## Lipids of liver from sedentary female F344 rats

Liver was taken from adult female Fischer 344 rats kept sedentary as controls in an endurance treadmill training study; the controls stood in a stationary treadmill lane on the same schedule as the trained rats. Lipids were extracted with isopropanol and profiled by reversed-phase liquid chromatography–mass spectrometry in positive ion mode, which ionizes phosphatidylcholines, triglycerides and other neutral or choline-containing lipids particularly well.

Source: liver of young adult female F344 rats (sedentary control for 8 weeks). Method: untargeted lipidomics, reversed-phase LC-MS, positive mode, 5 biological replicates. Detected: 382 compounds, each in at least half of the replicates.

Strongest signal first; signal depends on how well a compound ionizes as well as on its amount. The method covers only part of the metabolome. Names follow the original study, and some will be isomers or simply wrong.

| rank | metabolite |
| --- | --- |
| 1 | PC 38:4 |
| 2 | PC 36:4 |
| 3 | PC 34:2 |
| 4 | PC 36:2 |
| 5 | PC 40:6 |
| 6 | PC 38:6 |
| 7 | TG 52:3 |
| 8 | PC 34:1 |
| 9 | TG 16:1_18:1_18:2 |
| 10 | PC 38:5 |
| 11 | PE 18:0_20:4 |
| 12 | TG 52:2 |
| 13 | PE 38:6 |
| 14 | SM 42:1;O2 |
| 15 | PC 36:1 |
| 16 | PC 38:3 |
| 17 | PE 36:4 |
| 18 | TG 16:0_18:2_20:4 |
| 19 | PC 36:3 |
| 20 | TG 18:1_18:1_18:2 |
| 21 | TG 16:0_16:1_18:1 or TG 14:0_18:1_18:1 |
| 22 | PC 37:4 |
| 23 | PC 32:0 |
| 24 | PE 18:0_18:2 |
| 25 | SM 42:2;O2 |
| 26 | LPC 18:0 |
| 27 | PE 40:6 |
| 28 | TG 54:5 |
| 29 | TG 18:1_18:2_18:2 |
| 30 | PE 34:2 |
| 31 | TG 16:0_16:0_18:1 |
| 32 | TG 54:3 |
| 33 | PE 18:1_20:4 |
| 34 | TG 50:3 |
| 35 | TG 16:0_18:2_18:3 |
| 36 | SM 40:1;O2 |
| 37 | PC 40:7 |
| 38 | SM 34:1;O2 |
| 39 | Carnitine |
| 40 | TG 56:7 |
| 41 | TG 56:6 |
| 42 | PC 36:5 |
| 43 | CAR 2:0 |
| 44 | CoQ9H2 |
| 45 | SM 41:1;O2 |
| 46 | PC 34:3 |
| 47 | PC 40:5 |
| 48 | TG 16:0_18:2_22:6 |
| 49 | PC 40:8 |
| 50 | TG 54:4 |
| 51 | PC 39:4 |
| 52 | LPC 16:0 |
| 53 | PC 32:1 |
| 54 | TG 54:6 |
| 55 | Glycerophosphocholine |
| 56 | TG 16:0_18:1_22:6 |
| 57 | TG 54:7 |
| 58 | PI 18:0_20:4 |
| 59 | PS 18:0_20:4 |
| 60 | TG 54:2 |
| 61 | PC 34:0 |
| 62 | TG 52:1 |
| 63 | PC 40:4 |
| 64 | TG 16:0_18:1_22:4 |
| 65 | PC O-36:5 |
| 66 | PE 40:5 |
| 67 | PC O-38:5 |
| 68 | SM 36:1;O2 |
| 69 | PE 34:1 |
| 70 | TG 18:2_18:2_20:4 |
| 71 | DG 18:0_20:4 |
| 72 | PC O-36:4 |
| 73 | Coenzyme Q9 |
| 74 | DG 16:0_18:2 |
| 75 | PC 39:6 |
| 76 | PE 40:7 |
| 77 | PE 36:3 |
| 78 | TG 58:9 |
| 79 | Cer 18:1;O2/24:0 |
| 80 | TG 16:1_16:1_18:2 |
| 81 | TG 58:8 |
| 82 | PE O-16:1/20:4 |
| 83 | PC 35:2 |
| 84 | TG 16:1_18:2_18:2 |
| 85 | TG 58:10 |
| 86 | CAR 3:0 |
| 87 | PC 39:5 |
| 88 | PS 40:6 |
| 89 | PC O-34:1 |
| 90 | TG 14:0_16:0_18:2 or TG 14:0_16:1_18:1 |
| 91 | PC 37:2 |
| 92 | TG 16:0_16:0_16:1 or TG 14:0_16:0_18:1 |
| 93 | TG 51:3 |
| 94 | PC 32:2 |
| 95 | TG 53:3 |
| 96 | SM 42:3;O2 |
| 97 | DG 16:0_20:4 |
| 98 | PC 33:1 |
| 99 | SM 38:1;O2 |
| 100 | PC O-32:0 |
| 101 | TG 52:6 |
| 102 | CAR 18:0;O |
| 103 | CE 20:4 |
| 104 | PE O-18:1/20:4 |
| 105 | CAR 18:1 |
| 106 | CAR 16:0 |
| 107 | PC 34:4 |
| 108 | Cer 18:1;O2/23:0 |
| 109 | SM 40:2;O2 |
| 110 | PE 18:0_20:3 |
| 111 | PE 36:5 |
| 112 | PC 35:1 |
| 113 | TG 56:4 |
| 114 | Cer 18:1;O2/24:1 |
| 115 | CAR 18:0 |
| 116 | PC 37:6 |
| 117 | PC 38:2 |
| 118 | TG 51:2 |
| 119 | DG 16:0_18:1 |
| 120 | TG 18:0_18:1_22:6 |
| 121 | PS 18:0_18:1 |
| 122 | PE O-18:2/20:4 or PE O-16:1/22:5 |
| 123 | PC 35:4 |
| 124 | PC 41:6 |
| 125 | TG 16:0_16:0_16:0 or TG 14:0_16:0_18:0 |
| 126 | PC 36:0 |
| 127 | PE O-16:1/22:6 |
| 128 | Cer 18:1;O2/22:0 |
| 129 | CoQ10H2 |
| 130 | TG 18:2_18:2_18:3 |
| 131 | PC O-38:6 |
| 132 | SM 43:1;O2 |
| 133 | PC 42:7 |
| 134 | TG 53:2 |
| 135 | LPC 20:4 |
| 136 | HexCer 18:1;O2/24:0 |
| 137 | PC 41:3 |
| 138 | NAE 17:0 |
| 139 | PC 38:7 |
| 140 | TG 54:8 |
| 141 | TG 56:3 |
| 142 | PC 30:0 |
| 143 | TG 54:1 |
| 144 | Cer 18:2;O2/24:0 |
| 145 | DG 18:1_20:4 |
| 146 | TG 16:0_16:0_18:0 |
| 147 | PC 31:0 |
| 148 | LPC 18:1 |
| 149 | TG 51:4 |
| 150 | PE 36:1 |
| 151 | TG 58:11 |
| 152 | Cer 18:1;O2/25:0 |
| 153 | TG 56:2 |
| 154 | PE O-16:1/22:4 |
| 155 | SM 35:1;O2 |
| 156 | PE 18:0_22:4 |
| 157 | SM 44:2;O2 |
| 158 | TG 18:0_20:4_22:6 |
| 159 | TG 55:6 |
| 160 | TG 16:0_16:0_22:6 |
| 161 | PC 33:0 |
| 162 | TG 53:4 |
| 163 | PC 42:6 |
| 164 | LPC 18:2 |
| 165 | PC 37:3 |
| 166 | TG 48:3 |
| 167 | SM 41:2;O2 |
| 168 | DG 16:0_18:0 |
| 169 | DG 18:1_18:2 |
| 170 | PC 38:1 |
| 171 | DG 18:0_18:2 |
| 172 | DG 18:1_18:1 |
| 173 | PC O-38:4 |
| 174 | TG 17:1_18:2_18:2 |
| 175 | DG 18:0_22:6 |
| 176 | TG 51:1 |
| 177 | TG 50:5 |
| 178 | PE O-18:2_20:3 |
| 179 | SM 34:0;O2 |
| 180 | TG 49:2 |
| 181 | TG 58:5 |
| 182 | DG 18:2_18:2 |
| 183 | PC 42:8 |
| 184 | CAR 18:2 |
| 185 | PG 18:0_20:4 |
| 186 | Cer 42:3;O2 |
| 187 | PE O-18:1/22:6 |
| 188 | SM 43:2;O2 |
| 189 | PE 16:0_20:4 |
| 190 | CAR 16:1 |
| 191 | HexCer 18:1;O2/22:0 |
| 192 | PS 36:2 |
| 193 | Cer 18:1;O2/18:0 |
| 194 | PS 40:5 |
| 195 | TG 55:5 |
| 196 | PC 36:6 |
| 197 | PE O-18:2/22:6 |
| 198 | Tauroursodeoxycholic acid |
| 199 | TG 58:6 |
| 200 | TG 18:0_18:0_20:4 |
| 201 | PC 42:9 |
| 202 | SM 36:0;O2 |
| 203 | PI 16:0_20:4 |
| 204 | TG 18:1_18:1_18:1 |
| 205 | CAR 20:1 |
| 206 | PE 20:4_22:4 |
| 207 | LPE 18:0 |
| 208 | TG 15:0_16:0_18:0 or TG 16:0_16:0_17:1 or TG 16:0_16:1_17:0 |
| 209 | PE O-18:1/22:4 |
| 210 | DG 16:0_16:0 |
| 211 | CAR 14:0 |
| 212 | CAR 5:0 |
| 213 | PC 35:3 |
| 214 | NAE 15:0 |
| 215 | TG 53:6 |
| 216 | SM 37:1;O2 |
| 217 | TG 55:7 |
| 218 | NAE 22:0 |
| 219 | Coenzyme Q8 |
| 220 | TG 52:7 |
| 221 | Glycocholic acid |
| 222 | CAR 20:4 |
| 223 | SM 36:2;O2 |
| 224 | PC O-34:2 |
| 225 | SM 44:1;O2 |
| 226 | TG 12:0_16:0_18:1 or TG 10:0_18:0_18:1 or TG 14:0_16:0_16:1 |
| 227 | PC O-40:6 |
| 228 | PC O-40:7 |
| 229 | Cer 18:1;O2/26:0 |
| 230 | SM 34:2;O2 |
| 231 | Cer 18:0;O2/24:0 |
| 232 | PC O-34:0 |
| 233 | PC 37:1 |
| 234 | CE 18:2 |
| 235 | Sphingosine 1-phosphate |
| 236 | PS 18:0_22:6 |
| 237 | CAR 14:1 |
| 238 | Cer 18:1;O2/26:1 |
| 239 | TG 16:0_16:0_20:0 |
| 240 | PC 41:7 |
| 241 | PE O-18:1/22:5 |
| 242 | TG 18:2_18:3_20:5 |
| 243 | LPE 16:0 |
| 244 | LPC 22:6 |
| 245 | PE O-18:2_22:5 |
| 246 | LPC 17:0 |
| 247 | PC 32:3 |
| 248 | CAR 12:0 |
| 249 | Cer 18:1;O2/22:1 |
| 250 | CE 22:6 |
| 251 | PC 42:5 |
| 252 | PC O-36:3 |
| 253 | TG 49:3 |
| 254 | PE 40:8 |
| 255 | TG 14:0_16:0_16:0 or TG 12:0_16:0_18:0 |
| 256 | CAR 4:0;OH |
| 257 | PI 18:0_20:3 |
| 258 | DG 18:2_20:4 |
| 259 | TG 55:3 |
| 260 | TG 46:2 |
| 261 | LPC 19:0 |
| 262 | DG 18:0_18:1 |
| 263 | CAR 20:2 |
| 264 | PI 34:2 |
| 265 | TG 18:2_18:2_18:2 |
| 266 | SM 42:0;O2 |
| 267 | TG 58:4 |
| 268 | PI 18:0_22:6 |
| 269 | TG 58:3 |
| 270 | TG 16:0_18:1_18:2 |
| 271 | Cer 18:2;O2/23:0 |
| 272 | Cer 18:1;O2/25:1 |
| 273 | PE O-17:1/20:4 |
| 274 | SM 33:1;O2 |
| 275 | PI 18:0_22:5 |
| 276 | TG 53:1 |
| 277 | Cer 18:2;O2/22:0 |
| 278 | CAR 6:0 |
| 279 | TG 51:5 |
| 280 | PS 40:4 |
| 281 | PC 44:12 |
| 282 | SM 41:0;O2 |
| 283 | DG 18:1_22:6 |
| 284 | TG 56:1 |
| 285 | PC 42:4 |
| 286 | Cer 18:0;O2/24:1 |
| 287 | PC 30:1 |
| 288 | PC 40:2 |
| 289 | PE 38:5 |
| 290 | HexCer 34:1;O2 |
| 291 | TG 55:4 |
| 292 | PC O-40:4 |
| 293 | PE O-18:2/22:4 |
| 294 | DG 18:2_18:3 |
| 295 | PC O-36:2 |
| 296 | SM 44:3;O2 |
| 297 | CAR 17:0 |
| 298 | Cer 18:1;O2/16:0 |
| 299 | SM 38:2;O2 |
| 300 | PC 44:5 |
| 301 | PE O-18:2/22:5 |
| 302 | PS 38:3 |
| 303 | LPC 15:0 |
| 304 | PE O-16:1/18:1 or PE O-18:2/16:0 |
| 305 | CAR 16:2 |
| 306 | TG 58:2 |
| 307 | PC 33:3 |
| 308 | CAR 12:1 |
| 309 | LPC 24:0 |
| 310 | SiE 20:4 |
| 311 | PA 34:1 |
| 312 | PE O-38:4 |
| 313 | PC 39:3 |
| 314 | LPC 20:1 |
| 315 | CAR 14:2 |
| 316 | Cer 18:0;O2/22:0 |
| 317 | PE O-18:1/18:1 |
| 318 | TG 18:1_18:1_19:0 |
| 319 | Cer 18:0;O3/24:1 |
| 320 | TG 60:3 |
| 321 | CAR 10:0 |
| 322 | PI 18:1_20:4 |
| 323 | PC 44:4 |
| 324 | PC 31:1 |
| 325 | CAR 18:3 |
| 326 | PC O-30:0 |
| 327 | CAR 15:0 |
| 328 | PE O-18:1/18:2 |
| 329 | PC 35:0 |
| 330 | CAR 8:0 |
| 331 | DG 16:0_16:1 |
| 332 | PE O-40:4 |
| 333 | PC O-36:1 |
| 334 | LPC 20:0 |
| 335 | CE 20:5 |
| 336 | CAR 13:0 |
| 337 | SM 32:1;O2 |
| 338 | TG 16:0_16:0_17:0 or TG 15:0_16:0_18:0 or TG 14:0_16:0_19:0 |
| 339 | LPC 16:1 |
| 340 | Cer 18:1;O2/21:0 |
| 341 | TG 60:4 |
| 342 | CAR 19:0 |
| 343 | Cer 18:2;O2/26:1 |
| 344 | PE O-36:4 |
| 345 | CAR 17:1 |
| 346 | Cer 18:0;O2/23:0 |
| 347 | PE O-38:5 |
| 348 | PC O-36:0 |
| 349 | DG 18:0_22:4 |
| 350 | PC 40:1 |
| 351 | PE O-16:1_20:3 |
| 352 | CAR 24:0 |
| 353 | CE 18:1 |
| 354 | TG 10:0_16:1_18:1 |
| 355 | LPC 22:0 |
| 356 | CAR 21:2 |
| 357 | TG 58:1 |
| 358 | PC 44:10 |
| 359 | CAR 13:1 |
| 360 | CAR 18:1;O |
| 361 | Phenylalanine |
| 362 | CAR 24:1 |
| 363 | LPE 18:1 |
| 364 | PC O-37:5 |
| 365 | TG 10:0_16:0_18:1 |
| 366 | TG 51:0 |
| 367 | PC O-38:2 |
| 368 | DG 18:2_20:1 |
| 369 | TG 38:2 |
| 370 | Cer 18:0;O2/16:0 |
| 371 | PI 36:3 |
| 372 | TG 4:0_16:0_18:1 |
| 373 | CAR 26:1 |
| 374 | TG 57:4 |
| 375 | PC O-33:0 |
| 376 | PC 38:0 |
| 377 | PS 40:7 |
| 378 | TG 55:1 |
| 379 | PC 44:8 |
| 380 | SM 34:0;O3 |
| 381 | TG 4:0_18:1_18:2 |
| 382 | PS 18:0_20:3 |

Phosphatidylcholines carrying arachidonate or docosahexaenoate, such as PC 38:4, PC 36:4 and PC 38:6, lead the list, followed by triglycerides and phosphatidylethanolamines, as expected for hepatocyte membranes and lipid stores. The reduced form of coenzyme Q9, the main ubiquinone of rodents, is also detected, as are free carnitine and acetylcarnitine, which are linked to fatty acid oxidation in the liver. Ranks are peak areas in positive mode, so classes that ionize poorly here are under-represented.